# Ataxin 2-like (atxn2l) in Danio rerio

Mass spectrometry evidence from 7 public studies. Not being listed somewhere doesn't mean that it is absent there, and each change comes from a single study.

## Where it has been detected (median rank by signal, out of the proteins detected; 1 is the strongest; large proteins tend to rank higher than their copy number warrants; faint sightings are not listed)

embryo | rank 800 of 2700 (2 studies, 560 to 1000)
PAC2 cells | rank 1700 of 6400 (1 study)
endothelial cells | rank 1100 of 2000 (1 study)
atrium | rank 2400 of 5300 (1 study)
ventricle | rank 2400 of 5000 (1 study)
liver | rank 3100 of 5200 (1 study)
larval trunk | rank 3600 of 5700 (1 study)